Sus scrofa LOC110256483 (Carbonyl reductase (NADPH)) [A0A287BL83]

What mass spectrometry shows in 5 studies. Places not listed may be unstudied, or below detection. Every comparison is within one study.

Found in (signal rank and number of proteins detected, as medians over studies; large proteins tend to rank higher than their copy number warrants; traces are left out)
  liver	rank 84 of 5600 (1 study)
  kidney	rank 120 of 3300 (1 study)
  lung	rank 290 of 4600 (1 study)
  glomerulus	rank 460 of 1400 (1 study)
  sperm	rank 530 of 1800 (1 study)